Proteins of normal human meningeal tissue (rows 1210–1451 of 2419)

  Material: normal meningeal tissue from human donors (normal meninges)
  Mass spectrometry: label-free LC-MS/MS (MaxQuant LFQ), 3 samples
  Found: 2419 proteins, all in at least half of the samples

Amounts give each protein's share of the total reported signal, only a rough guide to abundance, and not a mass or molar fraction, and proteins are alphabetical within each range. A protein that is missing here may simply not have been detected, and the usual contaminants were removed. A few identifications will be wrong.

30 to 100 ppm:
  ABHD14B (Putative protein-lysine deacylase ABHD14B) [Q96IU4]
  AHCYL1 (S-adenosylhomocysteine hydrolase-like protein 1) [O43865]
  AKR1C3 (Aldo-keto reductase family 1 member C3) [P42330]
  ANP32A (Acidic leucine-rich nuclear phosphoprotein 32 family member A) [P39687]
  ATIC (Bifunctional purine biosynthesis protein ATIC) [P31939]
  ATL1 (Atlastin-1) [Q8WXF7]
  C1QB (Complement C1q subcomponent subunit B) [P02746]
  CAPZA1 (F-actin-capping protein subunit alpha-1) [P52907]
  CKM (Creatine kinase M-type) [P06732]
  COMT (Catechol O-methyltransferase) [P21964]
  COX6B1 (Cytochrome c oxidase subunit 6B1) [P14854]
  CTBP1 (C-terminal-binding protein 1) [Q13363]
  CUL2 (Cullin-2) [Q13617]
  CYB5A (Cytochrome b5) [P00167]
  CYRIA (CYFIP-related Rac1 interactor A) [Q9H0Q0]
  DDOST (Dolichyl-diphosphooligosaccharide--protein glycosyltransferase 48 kDa subunit) [P39656]
  DIABLO (Diablo IAP-binding mitochondrial protein) [Q9NR28]
  DYNLT3 (Dynein light chain Tctex-type 3) [P51808]
  EIF4A2 (Eukaryotic initiation factor 4A-II) [Q14240]
  ETFDH (Electron transfer flavoprotein-ubiquinone oxidoreductase, mitochondrial) [Q16134]
  FAHD2A/FAHD2B (Oxaloacetate tautomerase FAHD2A, mitochondrial) [Q96GK7]
  FKBP3 (Peptidyl-prolyl cis-trans isomerase FKBP3) [Q00688]
  GABARAPL2 (Gamma-aminobutyric acid receptor-associated protein-like 2) [P60520]
  GATM (Glycine amidinotransferase, mitochondrial) [P50440]
  GCLC (Glutamate--cysteine ligase catalytic subunit) [P48506]
  GRM3 (Metabotropic glutamate receptor 3) [Q14832]
  H1-10 (Histone H1.10) [Q92522]
  H1-5 (Histone H1.5) [P16401]
  HM13 (Signal peptide peptidase) [Q8TCT9]
  IAH1 (Isoamyl acetate-hydrolyzing esterase 1 homolog) [Q2TAA2]
  IDI1 (Isopentenyl-diphosphate Delta-isomerase 1) [Q13907]
  IGHG1 (Immunoglobulin heavy constant gamma 1) [P01857]
  IGKV2D-28/IGKV2-28/IGKV2D-40/… (Immunoglobulin kappa variable 2D-28) [P01615]
  ITGA3 (Integrin alpha-3) [P26006]
  ITGB3 (Integrin beta-3) [P05106]
  JUP (Junction plakoglobin) [P14923]
  LXN (Latexin) [Q9BS40]
  MIA3 (Transport and Golgi organization protein 1 homolog) [Q5JRA6]
  MPI (Mannose-6-phosphate isomerase) [P34949]
  NDUFA10 (NADH dehydrogenase [ubiquinone] 1 alpha subcomplex subunit 10, mitochondrial) [O95299]
  NDUFS6 (NADH dehydrogenase [ubiquinone] iron-sulfur protein 6, mitochondrial) [O75380]
  NME3 (Nucleoside diphosphate kinase 3) [Q13232]
  PABPC1 (Polyadenylate-binding protein 1) [P11940]
  PLPBP (Pyridoxal phosphate homeostasis protein) [O94903]
  PPA2 (Inorganic pyrophosphatase 2, mitochondrial) [Q9H2U2]
  PPP3R1 (Calcineurin subunit B type 1) [P63098]
  PPP5C (Serine/threonine-protein phosphatase 5) [P53041]
  PREP (Prolyl endopeptidase) [P48147]
  PSMB2 (Proteasome subunit beta type-2) [P49721]
  PSMB8 (Proteasome subunit beta type-8) [P28062]
  PSMC6 (26S proteasome regulatory subunit 10B) [P62333]
  PSME2 (Proteasome activator complex subunit 2) [Q9UL46]
  RAB5C (Ras-related protein Rab-5C) [P51148]
  RAB6B (Ras-related protein Rab-6B) [Q9NRW1]
  RAD23B (UV excision repair protein RAD23 homolog B) [P54727]
  RBP1 (Retinol-binding protein 1) [P09455]
  RER1 (Protein RER1) [O15258]
  RNASE1 (Ribonuclease pancreatic) [P07998]
  ROCK1 (Rho-associated protein kinase 1) [Q13464]
  RPL27A (Large ribosomal subunit protein uL15) [P46776]
  RPL30 (Large ribosomal subunit protein eL30) [P62888]
  RPLP2 (Large ribosomal subunit protein P2) [P05387]
  RPS12 (Small ribosomal subunit protein eS12) [P25398]
  RPS24 (Small ribosomal subunit protein eS24) [P62847]
  SET (cDNA, FLJ96345, Homo sapiens SET translocation (myeloid leukemia-associated) (SET),mRNA) [B2RCX0]
  SH3GL3 (Endophilin-A3) [Q99963]
  SLC27A4 (Long-chain fatty acid transport protein 4) [Q6P1M0]
  SRP72 (Signal recognition particle subunit SRP72) [O76094]
  SRSF1 (Serine/arginine-rich splicing factor 1) [Q07955]
  SRSF3 (Serine/arginine-rich splicing factor 3) [P84103]
  SSR4 (Translocon-associated protein subunit delta) [P51571]
  STT3A (Dolichyl-diphosphooligosaccharide--protein glycosyltransferase subunit STT3A) [P46977]
  SURF4 (Surfeit locus protein 4) [O15260]
  TMOD1 (Tropomodulin-1) [P28289]
  TMOD3 (Tropomodulin-3) [Q9NYL9]
  USO1 (General vesicular transport factor p115) [O60763]
  WDR44 (WD repeat-containing protein 44) [Q5JSH3]

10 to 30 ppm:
  ACAA1 (3-ketoacyl-CoA thiolase, peroxisomal) [P09110]
  ACADL (Long-chain specific acyl-CoA dehydrogenase, mitochondrial) [P28330]
  ACSL3 (Fatty acid CoA ligase Acsl3) [O95573]
  AMPD2 (AMP deaminase 2) [Q01433]
  AP1G1 (AP-1 complex subunit gamma-1) [O43747]
  ARL3 (ADP-ribosylation factor-like protein 3) [P36405]
  ATL3 (Atlastin-3) [Q6DD88]
  ATP5ME (ATP synthase F(0) complex subunit e, mitochondrial) [P56385]
  ATP9A (Probable phospholipid-transporting ATPase IIA) [O75110]
  AZGP1 (Zinc-alpha-2-glycoprotein) [P25311]
  B4E1L5 (cDNA FLJ51601, highly similar to Interferon-induced guanylate-binding protein 1)
  BCL2L13 (Bcl-2-like protein 13) [Q9BXK5]
  C11orf54 (Ester hydrolase C11orf54) [Q9H0W9]
  CA3 (Carbonic anhydrase 3) [P07451]
  CA4 (Carbonic anhydrase 4) [P22748]
  CALB1 (Calbindin) [P05937]
  CAMKV (CaM kinase-like vesicle-associated protein) [Q8NCB2]
  CD14 (Monocyte differentiation antigen CD14) [P08571]
  CDS2 (Phosphatidate cytidylyltransferase 2) [O95674]
  CHST9 (Carbohydrate sulfotransferase 9) [Q7L1S5]
  CKAP4 (Cytoskeleton-associated protein 4) [Q07065]
  CLIP1 (CAP-Gly domain-containing linker protein 1) [P30622]
  COLEC12 (Collectin-12) [Q5KU26]
  COPS4 (COP9 signalosome complex subunit 4) [Q9BT78]
  COPS6 (COP9 signalosome complex subunit 6) [Q7L5N1]
  CPN2 (Carboxypeptidase N subunit 2) [P22792]
  CPPED1 (Serine/threonine-protein phosphatase CPPED1) [Q9BRF8]
  CRK (Adapter molecule crk) [P46108]
  CSPG4 (Chondroitin sulfate proteoglycan 4) [Q6UVK1]
  CYTB (Cytochrome b) [H9PBP8]
  DBN1 (Drebrin) [Q16643]
  DDX6 (Probable ATP-dependent RNA helicase DDX6) [P26196]
  DMTN (Dematin) [Q08495]
  DTD1 (D-aminoacyl-tRNA deacylase 1) [Q8TEA8]
  DUT (Deoxyuridine 5'-triphosphate nucleotidohydrolase, mitochondrial) [P33316]
  DYNC1I2 (Cytoplasmic dynein 1 intermediate chain 2) [Q13409]
  ECI2 (Enoyl-CoA delta isomerase 2) [O75521]
  EIF3B (Eukaryotic translation initiation factor 3 subunit B) [P55884]
  ERAP1 (Endoplasmic reticulum aminopeptidase 1) [Q9NZ08]
  ERP44 (Endoplasmic reticulum resident protein 44) [Q9BS26]
  ETHE1 (Persulfide dioxygenase ETHE1, mitochondrial) [O95571]
  FARSB (Phenylalanine--tRNA ligase beta subunit) [Q9NSD9]
  FERMT3 (Fermitin family homolog 3) [Q86UX7]
  FGF1 (Fibroblast growth factor 1) [P05230]
  FLII (Protein flightless-1 homolog) [Q13045]
  FRZB (Secreted frizzled-related protein 3) [Q92765]
  GATD1 (Glutamine amidotransferase-like class 1 domain-containing protein 1) [Q8NB37]
  GNA11 (Guanine nucleotide-binding protein subunit alpha-11) [P29992]
  GNAQ (Guanine nucleotide-binding protein G(q) subunit alpha) [P50148]
  GNB4 (Guanine nucleotide-binding protein subunit beta-4) [Q9HAV0]
  GOLGB1 (Golgin subfamily B member 1) [Q14789]
  GPC1 (Glypican-1) [P35052]
  HCFC1 (Host cell factor 1) [P51610]
  HDHD3 (Haloacid dehalogenase-like hydrolase domain-containing protein 3) [Q9BSH5]
  HEBP2 (Heme-binding protein 2) [Q9Y5Z4]
  HINT3 (Adenosine 5'-monophosphoramidase HINT3) [Q9NQE9]
  HMOX2 (Heme oxygenase 2) [P30519]
  HNRNPM (Heterogeneous nuclear ribonucleoprotein M) [P52272]
  HSP90AB4P (Putative heat shock protein HSP 90-beta 4) [Q58FF6]
  HYI (Putative hydroxypyruvate isomerase) [Q5T013]
  IDH3G (Isocitrate dehydrogenase [NAD] subunit gamma, mitochondrial) [P51553]
  IGF2R (Cation-independent mannose-6-phosphate receptor) [P11717]
  ITGA5 (Integrin alpha-5) [P08648]
  ITGA6 (Integrin alpha-6) [P23229]
  JAM2 (Junctional adhesion molecule B) [P57087]
  JAM3 (Junctional adhesion molecule C) [Q9BX67]
  KDSR (3-ketodihydrosphingosine reductase) [Q06136]
  KHSRP (Far upstream element-binding protein 2) [Q92945]
  LAMA4 (Laminin subunit alpha-4) [Q16363]
  LAMP2 (Lysosome-associated membrane glycoprotein 2) [P13473]
  LGALS3BP (Galectin-3-binding protein) [Q08380]
  LMAN2 (Vesicular integral-membrane protein VIP36) [Q12907]
  LMCD1 (LIM and cysteine-rich domains protein 1) [Q9NZU5]
  LRRC59 (Leucine-rich repeat-containing protein 59) [Q96AG4]
  LUC7L2 (Putative RNA-binding protein Luc7-like 2) [Q9Y383]
  MACROD1 (ADP-ribose glycohydrolase MACROD1) [Q9BQ69]
  ME3 (NADP-dependent malic enzyme, mitochondrial) [Q16798]
  MNDA (Myeloid cell nuclear differentiation antigen) [P41218]
  MRC2 (C-type mannose receptor 2) [Q9UBG0]
  NADK2 (NAD kinase 2, mitochondrial) [Q4G0N4]
  NANS (N-acetylneuraminate-9-phosphate synthase) [Q9NR45]
  NAP1L1 (Nucleosome assembly protein 1-like 1) [P55209]
  NAPRT (Nicotinate phosphoribosyltransferase) [Q6XQN6]
  NARS1 (Asparagine--tRNA ligase, cytoplasmic) [O43776]
  ND4 (NADH-ubiquinone oxidoreductase chain 4) [Q1ZY32]
  ND5 (NADH-ubiquinone oxidoreductase chain 5) [A0A1L1ZDQ5]
  NDRG3 (Protein NDRG3) [Q9UGV2]
  NT5C2 (Cytosolic purine 5'-nucleotidase) [P49902]
  NT5DC3 (5'-nucleotidase domain-containing protein 3) [Q86UY8]
  NTM (Neurotrimin) [Q9P121]
  NUCB1 (Nucleobindin-1) [Q02818]
  NUDT21 (Cleavage and polyadenylation specificity factor subunit 5) [O43809]
  NUDT3 (Diphosphoinositol polyphosphate phosphohydrolase 1) [O95989]
  NUDT5 (ADP-sugar pyrophosphatase) [Q9UKK9]
  PARVA (Alpha-parvin) [Q9NVD7]
  PCDH1 (Protocadherin-1) [Q08174]
  PDCD6 (Programmed cell death protein 6) [O75340]
  PGAM2 (Phosphoglycerate mutase 2) [P15259]
  PHPT1 (14 kDa phosphohistidine phosphatase) [Q9NRX4]
  PHYHIP (Phytanoyl-CoA hydroxylase-interacting protein) [Q92561]
  PI4KA (Phosphatidylinositol 4-kinase alpha) [P42356]
  PLPP3 (Phospholipid phosphatase 3) [O14495]
  PODXL (Podocalyxin) [O00592]
  POSTN (Periostin) [Q15063]
  PPP2R2A (Serine/threonine-protein phosphatase 2A 55 kDa regulatory subunit B alpha isoform) [P63151]
  PRDX4 (Peroxiredoxin-4) [Q13162]
  PRKCE (Protein kinase C epsilon type) [Q02156]
  PRMT5 (Protein arginine N-methyltransferase 5) [O14744]
  PSMB4 (Proteasome subunit beta type-4) [P28070]
  PSMB7 (Proteasome subunit beta type-7) [Q99436]
  PSMC1 (26S proteasome regulatory subunit 4) [P62191]
  PSMD4 (26S proteasome non-ATPase regulatory subunit 4) [P55036]
  PSMD8 (26S proteasome non-ATPase regulatory subunit 8) [P48556]
  PZP (Pregnancy zone protein) [P20742]
  RAB23 (Ras-related protein Rab-23) [Q9ULC3]
  RAD21 (Double-strand-break repair protein rad21 homolog) [O60216]
  RAP1GDS1 (Rap1 GTPase-GDP dissociation stimulator 1) [P52306]
  RHOC (Rho-related GTP-binding protein RhoC) [P08134]
  RNPEP (Aminopeptidase B) [Q9H4A4]
  RO60 (RNA-binding protein RO60) [P10155]
  RPH3A (Rabphilin-3A) [Q9Y2J0]
  RPL10 (Large ribosomal subunit protein uL16) [P27635]
  RPL15 (Large ribosomal subunit protein eL15) [P61313]
  RPL24 (Large ribosomal subunit protein eL24) [P83731]
  RPL34 (Large ribosomal subunit protein eL34) [P49207]
  RPS27 (Small ribosomal subunit protein eS27) [P42677]
  RTN3 (Reticulon-3) [O95197]
  RUVBL2 (RuvB-like 2) [Q9Y230]
  S100A1 (Protein S100-A1) [P23297]
  SACM1L (Phosphatidylinositol-3-phosphatase SAC1) [Q9NTJ5]
  SBF1 (Myotubularin-related protein 5) [O95248]
  SDC2 (Syndecan-2) [P34741]
  SERPIND1 (Heparin cofactor 2) [P05546]
  SF3B3 (Splicing factor 3B subunit 3) [Q15393]
  SH3BGRL3 (SH3 domain-binding glutamic acid-rich-like protein 3) [Q9H299]
  SIRT2 (NAD-dependent protein deacetylase sirtuin-2) [Q8IXJ6]
  SLC44A1 (Choline transporter-like protein 1) [Q8WWI5]
  SLC4A10 (Sodium-driven chloride bicarbonate exchanger) [Q6U841]
  SMTN (Smoothelin) [P53814]
  SNX2 (Sorting nexin-2) [O60749]
  SORT1 (Sortilin) [Q99523]
  SRPRB (Signal recognition particle receptor subunit beta) [Q9Y5M8]
  SRSF7 (Serine/arginine-rich splicing factor 7) [Q16629]
  STX12 (Syntaxin-12) [Q86Y82]
  SUB1 (Activated RNA polymerase II transcriptional coactivator p15) [P53999]
  SUGT1 (Protein SGT1 homolog) [Q9Y2Z0]
  SYPL1 (Synaptophysin-like protein 1) [C9JYN0]
  TBCB (Tubulin-folding cofactor B) [Q99426]
  TJP1 (Tight junction protein 1) [Q07157]
  TMEM33 (Transmembrane protein 33) [P57088]
  TMPO (Thymopoietin, isoform CRA_a) [Q59G12]
  TMSB4X (Thymosin beta-4) [P62328]
  TNPO1 (Transportin-1) [Q92973]
  TPP1 (Tripeptidyl-peptidase 1) [O14773]
  TPRG1L (Tumor protein p63-regulated gene 1-like protein) [Q5T0D9]
  TRAP1 (Heat shock protein 75 kDa, mitochondrial) [Q12931]
  TXNDC5 (Thioredoxin domain-containing protein 5) [Q8NBS9]
  UBE2K (Ubiquitin-conjugating enzyme E2 K) [P61086]
  UBR4 (E3 ubiquitin-protein ligase UBR4) [Q5T4S7]
  VAMP5 (Vesicle-associated membrane protein 5) [O95183]
  VPS13A (Intermembrane lipid transfer protein VPS13A) [Q96RL7]
  VPS26A (Vacuolar protein sorting-associated protein 26A) [O75436]
  VPS29 (Vacuolar protein sorting-associated protein 29) [Q9UBQ0]
  WFS1 (Wolframin) [O76024]
  XPO1 (Exportin-1) [O14980]